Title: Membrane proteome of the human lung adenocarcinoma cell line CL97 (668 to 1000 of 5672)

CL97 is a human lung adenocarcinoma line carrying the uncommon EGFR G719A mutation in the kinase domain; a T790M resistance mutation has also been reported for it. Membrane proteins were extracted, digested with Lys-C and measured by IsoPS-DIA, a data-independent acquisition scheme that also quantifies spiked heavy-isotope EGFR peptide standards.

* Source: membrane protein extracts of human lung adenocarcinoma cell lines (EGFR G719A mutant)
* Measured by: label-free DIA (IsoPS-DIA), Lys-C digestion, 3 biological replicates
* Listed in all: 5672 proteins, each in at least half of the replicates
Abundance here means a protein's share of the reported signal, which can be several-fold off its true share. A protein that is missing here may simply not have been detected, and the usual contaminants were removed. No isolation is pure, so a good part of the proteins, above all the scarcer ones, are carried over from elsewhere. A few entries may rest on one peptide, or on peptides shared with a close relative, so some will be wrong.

ADCY9 (Adenylate cyclase type 9): 0.024%; BET1 (BET1 homolog): 0.024%; STOM (Stomatin): 0.024%; MMP2 (72 kDa type IV collagenase): 0.024%; ARL1 (ADP-ribosylation factor-like protein 1): 0.024%; CD36 (Platelet glycoprotein 4): 0.024%; H1-10 (Histone H1.10): 0.024%; NUCB2 (Nucleobindin-2): 0.024%; RPL5 (Large ribosomal subunit protein uL18): 0.024%; PEX14 (Peroxisomal membrane protein PEX14): 0.024%; PAFAH2 (Platelet-activating factor acetylhydrolase 2, cytoplasmic): 0.023%; ETFA (Electron transfer flavoprotein subunit alpha, mitochondrial): 0.023%; DBN1 (Drebrin): 0.023%; SELENOI (Ethanolaminephosphotransferase 1): 0.023%; RPL17 (Large ribosomal subunit protein uL22): 0.023%; SNX12 (Sorting nexin-12): 0.023%; SCD (Stearoyl-CoA desaturase): 0.023%.
SLC27A2 (Long-chain fatty acid transport protein 2): 0.023%; PPIC (Peptidyl-prolyl cis-trans isomerase C): 0.023%; DDX5 (Probable ATP-dependent RNA helicase DDX5): 0.023%; GALNT10 (Polypeptide N-acetylgalactosaminyltransferase 10): 0.023%; CAPN5 (Calpain-5): 0.023%; MOSPD2 (Motile sperm domain-containing protein 2): 0.023%; TMED5 (Transmembrane emp24 domain-containing protein 5): 0.023%; U2AF1 (Splicing factor U2AF 35 kDa subunit): 0.023%; CCT6B (T-complex protein 1 subunit zeta-2): 0.023%; NSF (Vesicle-fusing ATPase): 0.023%; COA1 (Cytochrome c oxidase assembly factor 1 homolog): 0.023%; PTPRA (Receptor-type tyrosine-protein phosphatase alpha): 0.023%; PSMC2 (26S proteasome regulatory subunit 7): 0.023%; ANKLE2 (Ankyrin repeat and LEM domain-containing protein 2): 0.023%; ALG2 (Alpha-1,3/1,6-mannosyltransferase ALG2): 0.023%; ETFB (Electron transfer flavoprotein subunit beta): 0.023%; RRBP1 (Ribosome-binding protein 1): 0.022%.
SLC20A1 (Sodium-dependent phosphate transporter 1): 0.022%; CYP2S1 (Cytochrome P450 2S1): 0.022%; SYS1 (Protein SYS1 homolog): 0.022%; CYCS (Cytochrome c): 0.022%; ARPC4 (Actin-related protein 2/3 complex subunit 4): 0.022%; ATAD1 (Outer mitochondrial transmembrane helix translocase): 0.022%; GNB3 (Guanine nucleotide-binding protein G(I)/G(S)/G(T) subunit beta-3): 0.022%; SAR1A (Small COPII coat GTPase SAR1A): 0.022%; NDUFB10 (NADH dehydrogenase [ubiquinone] 1 beta subcomplex subunit 10): 0.022%; COA3 (Cytochrome c oxidase assembly factor 3 homolog, mitochondrial): 0.022%; GPD2 (Glycerol-3-phosphate dehydrogenase, mitochondrial): 0.022%; ANO6 (Anoctamin-6): 0.022%; FITM2 (Acyl-coenzyme A diphosphatase FITM2): 0.022%; HP1BP3 (Heterochromatin protein 1-binding protein 3): 0.022%; DLAT (Dihydrolipoyllysine-residue acetyltransferase component of pyruvate dehydrogenase complex, mitochondrial): 0.022%; RAB29 (Ras-related protein Rab-7L1): 0.022%; RHOA (Transforming protein RhoA): 0.022%.
BNIP1 (Vesicle transport protein SEC20): 0.022%; ALPP (Alkaline phosphatase, placental type): 0.022%; HYOU1 (Hypoxia up-regulated protein 1): 0.022%; MYBBP1A (Myb-binding protein 1A): 0.021%; JAK1 (Tyrosine-protein kinase JAK1): 0.021%; SNRPD1 (Small nuclear ribonucleoprotein Sm D1): 0.021%; UGDH (UDP-glucose 6-dehydrogenase): 0.021%; TMEM87A (Transmembrane protein 87A): 0.021%; SHMT2 (Serine hydroxymethyltransferase, mitochondrial): 0.021%; GALNT1 (Polypeptide N-acetylgalactosaminyltransferase 1): 0.021%; RPS17 (Small ribosomal subunit protein eS17): 0.021%; MGAT1 (Alpha-1,3-mannosyl-glycoprotein 2-beta-N-acetylglucosaminyltransferase): 0.021%; PEX11B (Peroxisomal membrane protein 11B): 0.021%; IGSF8 (Immunoglobulin superfamily member 8): 0.021%; TRAP1 (Heat shock protein 75 kDa, mitochondrial): 0.021%; PBXIP1 (Pre-B-cell leukemia transcription factor-interacting protein 1): 0.021%; RTN3 (Reticulon-3): 0.021%.
FNDC3A (Fibronectin type-III domain-containing protein 3A): 0.021%; RPL31 (Large ribosomal subunit protein eL31): 0.021%; SLC23A2 (Solute carrier family 23 member 2): 0.021%; PSMC5 (26S proteasome regulatory subunit 8): 0.021%; CD58 (Lymphocyte function-associated antigen 3): 0.021%; GNB2 (Guanine nucleotide-binding protein G(I)/G(S)/G(T) subunit beta-2): 0.021%; CUL4B (Cullin-4B): 0.021%; HNRNPR (Heterogeneous nuclear ribonucleoprotein R): 0.021%; FCGRT (IgG receptor FcRn large subunit p51): 0.021%; MRPL11 (Large ribosomal subunit protein uL11m): 0.021%; XPO1 (Exportin-1): 0.02%; NMES1 (Normal mucosa of esophagus-specific gene 1 protein): 0.02%; GNG12 (Guanine nucleotide-binding protein G(I)/G(S)/G(O) subunit gamma-12): 0.02%; ATL1 (Atlastin-1): 0.02%; NUP210 (Nuclear pore membrane glycoprotein 210): 0.02%; TOR1AIP1 (Torsin-1A-interacting protein 1): 0.02%; ABCG2 (Broad substrate specificity ATP-binding cassette transporter ABCG2): 0.02%.
U2AF2 (Splicing factor U2AF 65 kDa subunit): 0.02%; EEPD1 (Endonuclease/exonuclease/phosphatase family domain-containing protein 1): 0.02%; OPA1 (Dynamin-like GTPase OPA1, mitochondrial): 0.02%; ZDHHC5 (Palmitoyltransferase ZDHHC5): 0.02%; RDH11 (Retinol dehydrogenase 11): 0.02%; TMX2 (Thioredoxin-related transmembrane protein 2): 0.02%; YKT6 (Synaptobrevin homolog YKT6): 0.02%; TMEM233 (Transmembrane protein 233): 0.02%; ATP2A1 (Sarcoplasmic/endoplasmic reticulum calcium ATPase 1): 0.02%; ATP6V0D1 (V-type proton ATPase subunit d 1): 0.02%; PTGFRN (Prostaglandin F2 receptor negative regulator): 0.02%; ERP44 (Endoplasmic reticulum resident protein 44): 0.02%; PEX16 (Peroxisomal membrane protein PEX16): 0.02%; GNA15 (Guanine nucleotide-binding protein subunit alpha-15): 0.019%; LSR (Lipolysis-stimulated lipoprotein receptor): 0.019%; SEC31A (Protein transport protein Sec31A): 0.019%; SLC67A1 (Solute carrier family 67 member A1): 0.019%.
ARL6 (ADP-ribosylation factor-like protein 6): 0.019%; MRPL47 (Large ribosomal subunit protein uL29m): 0.019%; YIPF3 (Protein YIPF3): 0.019%; SNRNP70 (U1 small nuclear ribonucleoprotein 70 kDa): 0.019%; TMEM165 (Putative divalent cation/proton antiporter TMEM165): 0.019%; TAGLN2 (Transgelin-2): 0.019%; RPL18A (Large ribosomal subunit protein eL20): 0.019%; PLS3 (Plastin-3): 0.019%; GDI2 (Rab GDP dissociation inhibitor beta): 0.019%; TMEM205 (Transmembrane protein 205): 0.019%; ILF3 (Interleukin enhancer-binding factor 3): 0.019%; SF3B2 (Splicing factor 3B subunit 2): 0.019%; MAOA (Amine oxidase [flavin-containing] A): 0.019%; RAB12 (Ras-related protein Rab-12): 0.019%; XRCC6 (X-ray repair cross-complementing protein 6): 0.019%; RGS20 (Regulator of G-protein signaling 20): 0.019%; ALDH18A1 (Delta-1-pyrroline-5-carboxylate synthase): 0.019%.
AP2M1 (AP-2 complex subunit mu): 0.019%; SLC27A4 (Long-chain fatty acid transport protein 4): 0.019%; KHDRBS1 (KH domain-containing, RNA-binding, signal transduction-associated protein 1): 0.019%; RPS14 (Small ribosomal subunit protein uS11): 0.019%; EMC4 (ER membrane protein complex subunit 4): 0.019%; CEPT1 (Choline/ethanolaminephosphotransferase 1): 0.019%; FAM171A1 (Protein FAM171A1): 0.019%; MFSD10 (Major facilitator superfamily domain-containing protein 10): 0.019%; STEAP3 (Metalloreductase STEAP3): 0.019%; PTPRG (Receptor-type tyrosine-protein phosphatase gamma): 0.019%; DHX15 (ATP-dependent RNA helicase DHX15): 0.019%; SLC35B3 (Adenosine 3'-phospho 5'-phosphosulfate transporter 2): 0.019%; RPL10 (Large ribosomal subunit protein uL16): 0.019%; MBOAT7 (Membrane-bound acylglycerophosphatidylinositol O-acyltransferase MBOAT7): 0.019%; ARPC2 (Actin-related protein 2/3 complex subunit 2): 0.019%; ERH (Enhancer of rudimentary homolog): 0.019%; STEAP1 (STEAP1 protein): 0.019%.
PALS2 (Protein PALS2): 0.019%; RPS15A (Small ribosomal subunit protein uS8): 0.019%; SDCBP (Syntenin-1): 0.019%; CHIC2 (Cysteine-rich hydrophobic domain-containing protein 2): 0.018%; RPL30 (Large ribosomal subunit protein eL30): 0.018%; S100A6 (Protein S100-A6): 0.018%; G6PD (Glucose-6-phosphate 1-dehydrogenase): 0.018%; DPM1 (Dolichol-phosphate mannosyltransferase subunit 1): 0.018%; ITGA1 (Integrin alpha-1): 0.018%; CD46 (Membrane cofactor protein): 0.018%; TCP1 (T-complex protein 1 subunit alpha): 0.018%; UBIAD1 (UbiA prenyltransferase domain-containing protein 1): 0.018%; H1-0 (Histone H1.0): 0.018%; DLST (Dihydrolipoyllysine-residue succinyltransferase component of 2-oxoglutarate dehydrogenase complex, mitochondrial): 0.018%; ATP11C (Phospholipid-transporting ATPase IG): 0.018%; EMC3 (ER membrane protein complex subunit 3): 0.018%; RPSA2/RPSA (Small ribosomal subunit protein uS2B): 0.018%.
COMT (Catechol O-methyltransferase): 0.018%; CD274 (Programmed cell death 1 ligand 1): 0.018%; FAS (Tumor necrosis factor receptor superfamily member 6): 0.018%; TAX1BP1 (Tax1-binding protein 1): 0.018%; OSTM1 (Osteopetrosis-associated transmembrane protein 1): 0.018%; MTARC2 (Mitochondrial amidoxime reducing component 2): 0.018%; GALNT12 (Polypeptide N-acetylgalactosaminyltransferase 12): 0.018%; SNRPD2 (Small nuclear ribonucleoprotein Sm D2): 0.018%; GNL3 (Guanine nucleotide-binding protein-like 3): 0.018%; ATP5MJ (ATP synthase F(0) complex subunit j, mitochondrial): 0.018%; MAVS (Mitochondrial antiviral-signaling protein): 0.018%; MT-CO2 (Cytochrome c oxidase subunit 2): 0.018%; MME (Neprilysin): 0.018%; CYFIP1 (Cytoplasmic FMR1-interacting protein 1): 0.017%; PLK4 (Serine/threonine-protein kinase PLK4): 0.017%; EBNA1BP2 (Probable rRNA-processing protein EBP2): 0.017%; RPL21 (Large ribosomal subunit protein eL21): 0.017%.
BCL2L13 (Bcl-2-like protein 13): 0.017%; SF3A3 (Splicing factor 3A subunit 3): 0.017%; TUBB6 (Tubulin beta-6 chain): 0.017%; ACAT1 (Acetyl-CoA acetyltransferase, mitochondrial): 0.017%; RTN4 (Reticulon-4): 0.017%; TOP1 (DNA topoisomerase 1): 0.017%; SLC9A1 (Sodium/hydrogen exchanger 1): 0.017%; PYCR1 (Pyrroline-5-carboxylate reductase 1, mitochondrial): 0.017%; PLXNA1 (Plexin-A1): 0.017%; COPG1 (Coatomer subunit gamma-1): 0.017%; JAGN1 (Protein jagunal homolog 1): 0.017%; NDUFA3 (NADH dehydrogenase [ubiquinone] 1 alpha subcomplex subunit 3): 0.017%; NDST1 (Bifunctional heparan sulfate N-deacetylase/N-sulfotransferase 1): 0.017%; RCN1 (Reticulocalbin-1): 0.017%; DYSF (Dysferlin): 0.017%; GCN1 (Stalled ribosome sensor GCN1): 0.017%; GFPT1 (Glutamine--fructose-6-phosphate aminotransferase [isomerizing] 1): 0.017%.
IDH3B (Isocitrate dehydrogenase [NAD] subunit beta, mitochondrial): 0.017%; BZW1 (eIF5-mimic protein 2): 0.017%; IDH2 (Isocitrate dehydrogenase [NADP], mitochondrial): 0.017%; CRABP2 (Cellular retinoic acid-binding protein 2): 0.017%; MARCKS (Myristoylated alanine-rich C-kinase substrate): 0.017%; TSPAN15 (Tetraspanin-15): 0.017%; DLD (Dihydrolipoyl dehydrogenase, mitochondrial): 0.017%; TMEM126A (Transmembrane protein 126A): 0.017%; TUBB3 (Tubulin beta-3 chain): 0.017%; CD81 (CD81 antigen): 0.017%; MAN1C1 (Mannosyl-oligosaccharide 1,2-alpha-mannosidase IC): 0.017%; ILF2 (Interleukin enhancer-binding factor 2): 0.017%; SLC30A6 (Zinc transporter 6): 0.017%; EIF4G1 (Eukaryotic translation initiation factor 4 gamma 1): 0.016%; STIP1 (Stress-induced-phosphoprotein 1): 0.016%; DNAJB1 (DnaJ homolog subfamily B member 1): 0.016%; BASP1 (Brain acid soluble protein 1): 0.016%.
SNX3 (Sorting nexin-3): 0.016%; IL21 (Interleukin-21): 0.016%; FAHD1 (Oxaloacetate tautomerase FAHD1, mitochondrial): 0.016%; ABCB7 (Iron-sulfur clusters transporter ABCB7, mitochondrial): 0.016%; DAGLB (Diacylglycerol lipase-beta): 0.016%; PRPF19 (Pre-mRNA-processing factor 19): 0.016%; SLC26A2 (Sulfate transporter): 0.016%; CLGN (Calmegin): 0.016%; STEAP2 (Metalloreductase STEAP2): 0.016%; SLC4A7 (Sodium bicarbonate cotransporter 3): 0.016%; RAB4B (Ras-related protein Rab-4B): 0.016%; LMNB1 (Lamin-B1): 0.016%; PITRM1 (Presequence protease, mitochondrial): 0.016%; TMED7 (Transmembrane emp24 domain-containing protein 7): 0.016%; SRSF2 (Serine/arginine-rich splicing factor 2): 0.016%; TNFRSF10B (Tumor necrosis factor receptor superfamily member 10B): 0.016%; STX6 (Syntaxin-6): 0.016%.
VPS35 (Vacuolar protein sorting-associated protein 35): 0.016%; COX14 (Cytochrome c oxidase assembly protein COX14): 0.016%; PSMC3 (26S proteasome regulatory subunit 6A): 0.016%; SRSF3 (Serine/arginine-rich splicing factor 3): 0.016%; PTTG1IP (Pituitary tumor-transforming gene 1 protein-interacting protein): 0.016%; CUX1 (Protein CASP): 0.016%; RHOT2 (Mitochondrial Rho GTPase 2): 0.016%; FAM234A (Protein FAM234A): 0.016%; NINJ1 (Ninjurin-1): 0.016%; PIGO (GPI ethanolamine phosphate transferase 3, catalytic subunit): 0.016%; RPL35 (Large ribosomal subunit protein uL29): 0.016%; EPRS1 (Bifunctional glutamate/proline--tRNA ligase): 0.016%; GALNT5 (Polypeptide N-acetylgalactosaminyltransferase 5): 0.016%; LASP1 (LIM and SH3 domain protein 1): 0.016%; SYNJ2BP (Synaptojanin-2-binding protein): 0.016%; FLNC (Filamin-C): 0.016%; TRIM28 (Transcription intermediary factor 1-beta): 0.016%.
SCRIB (Protein scribble homolog): 0.016%; VPS45 (Vacuolar protein sorting-associated protein 45): 0.015%; COX8A (Cytochrome c oxidase subunit 8A, mitochondrial): 0.015%; HADH (Hydroxyacyl-coenzyme A dehydrogenase, mitochondrial): 0.015%; TMEM106B (Transmembrane protein 106B): 0.015%; SLC5A3 (Sodium/myo-inositol cotransporter): 0.015%; DDX56 (Probable ATP-dependent RNA helicase DDX56): 0.015%; PYCR2 (Pyrroline-5-carboxylate reductase 2): 0.015%; DDX3X (ATP-dependent RNA helicase DDX3X): 0.015%; TP53I11 (Tumor protein p53-inducible protein 11): 0.015%; PIGG (GPI ethanolamine phosphate transferase 2, catalytic subunit): 0.015%; PABPC1 (Polyadenylate-binding protein 1): 0.015%; SVIP (Small VCP/p97-interacting protein): 0.015%; SEPTIN11 (Septin-11): 0.015%; CKAP5 (Cytoskeleton-associated protein 5): 0.015%; COX20 (Cytochrome c oxidase assembly protein COX20, mitochondrial): 0.015%; ABHD6 (Monoacylglycerol lipase ABHD6): 0.015%.
MTCH2 (Mitochondrial carrier homolog 2): 0.015%; ERP29 (Endoplasmic reticulum resident protein 29): 0.015%; GSPT1 (Eukaryotic peptide chain release factor GTP-binding subunit ERF3A): 0.015%; COPE (Coatomer subunit epsilon): 0.015%; PAPSS2 (Bifunctional 3'-phosphoadenosine 5'-phosphosulfate synthase 2): 0.015%; DDX39B (Spliceosome RNA helicase DDX39B): 0.015%; TMT1B (Thiol S-methyltransferase TMT1B): 0.015%; ABCF1 (ATP-binding cassette sub-family F member 1): 0.015%; MEGF9 (Multiple epidermal growth factor-like domains protein 9): 0.015%; PTBP1 (Polypyrimidine tract-binding protein 1): 0.015%; SGPL1 (Sphingosine-1-phosphate lyase 1): 0.015%; MAN1A2 (Mannosyl-oligosaccharide 1,2-alpha-mannosidase IB): 0.015%; PRDX3 (Thioredoxin-dependent peroxide reductase, mitochondrial): 0.015%; DDX17 (Probable ATP-dependent RNA helicase DDX17): 0.015%; RPS6KA3 (Ribosomal protein S6 kinase alpha-3): 0.015%; ATAD3B (ATPase family AAA domain-containing protein 3B): 0.015%; WFS1 (Wolframin): 0.015%.
BSG (Basigin): 0.015%; DECR2 (Peroxisomal 2,4-dienoyl-CoA reductase [(3E)-enoyl-CoA-producing]): 0.015%; GOT2 (Aspartate aminotransferase, mitochondrial): 0.015%; IL6ST (Interleukin-6 receptor subunit beta): 0.015%; WDR1 (WD repeat-containing protein 1): 0.015%; BRIX1 (Ribosome biogenesis protein BRX1 homolog): 0.015%; YIPF1 (Protein YIPF1): 0.015%; GARS1 (Glycine--tRNA ligase): 0.015%; UXS1 (UDP-glucuronic acid decarboxylase 1): 0.015%; MRPS5 (Small ribosomal subunit protein uS5m): 0.015%; BLVRA (Biliverdin reductase A): 0.015%; TBXAS1 (Thromboxane-A synthase): 0.015%; GNB4 (Guanine nucleotide-binding protein subunit beta-4): 0.015%; PDHB (Pyruvate dehydrogenase E1 component subunit beta, mitochondrial): 0.014%; PLSCR4 (Phospholipid scramblase 4): 0.014%; MAIP1 (m-AAA protease-interacting protein 1, mitochondrial): 0.014%; MBLAC2 (Acyl-coenzyme A thioesterase MBLAC2): 0.014%.
LLPH (Protein LLP homolog): 0.014%; SUPT16H (FACT complex subunit SPT16): 0.014%; SLC12A2 (Solute carrier family 12 member 2): 0.014%; DNAJC5 (DnaJ homolog subfamily C member 5): 0.014%; CDK1 (Cyclin-dependent kinase 1): 0.014%; MOSPD1 (Motile sperm domain-containing protein 1): 0.014%; SLC43A3 (Equilibrative nucleobase transporter 1): 0.014%; GPR107 (Protein GPR107): 0.014%; HK1 (Hexokinase-1): 0.014%; RAB5A (Ras-related protein Rab-5A): 0.014%; EIF5A/EIF5A2 (Eukaryotic translation initiation factor 5A-1): 0.014%; FAP (Prolyl endopeptidase FAP): 0.014%; RNF213 (E3 ubiquitin-protein ligase RNF213): 0.014%; EFTUD2 (116 kDa U5 small nuclear ribonucleoprotein component): 0.014%; GCDH (Glutaryl-CoA dehydrogenase, mitochondrial): 0.014%; LRP1 (Prolow-density lipoprotein receptor-related protein 1): 0.014%; RARS1 (Arginine--tRNA ligase, cytoplasmic): 0.014%.
PPP2R5E (Serine/threonine-protein phosphatase 2A 56 kDa regulatory subunit epsilon isoform): 0.014%; PSME1 (Proteasome activator complex subunit 1): 0.014%; CAV2 (Caveolin-2): 0.014%; CLIC1 (Chloride intracellular channel protein 1): 0.014%; PSMC1 (26S proteasome regulatory subunit 4): 0.014%; ICAM2 (Intercellular adhesion molecule 2): 0.014%; ATIC (Bifunctional purine biosynthesis protein ATIC): 0.014%; CYSRT1 (Cysteine-rich tail protein 1): 0.014%; IARS2 (Isoleucine--tRNA ligase, mitochondrial): 0.014%; KIDINS220 (Kinase D-interacting substrate of 220 kDa): 0.014%; CACYBP (Calcyclin-binding protein): 0.014%; COPB1 (Coatomer subunit beta): 0.014%; ACSS1 (Acetyl-coenzyme A synthetase 2-like, mitochondrial): 0.014%; ABCB6 (ATP-binding cassette sub-family B member 6): 0.014%; DNAJC1 (DnaJ homolog subfamily C member 1): 0.014%; PI4KA (Phosphatidylinositol 4-kinase alpha): 0.014%; COL17A1 (Collagen alpha-1(XVII) chain): 0.014%.
MAN1B1 (Endoplasmic reticulum mannosyl-oligosaccharide 1,2-alpha-mannosidase): 0.014%; ANXA5 (Annexin A5): 0.014%; SF3B3 (Splicing factor 3B subunit 3): 0.014%; TLCD4 (TLC domain-containing protein 4): 0.014%; FZD2 (Frizzled-2): 0.014%; RPLP2 (Large ribosomal subunit protein P2): 0.014%; TMEM115 (Transmembrane protein 115): 0.014%; MXRA7 (Matrix-remodeling-associated protein 7): 0.014%; PGD (6-phosphogluconate dehydrogenase, decarboxylating): 0.013%; NME2 (Nucleoside diphosphate kinase B): 0.013%.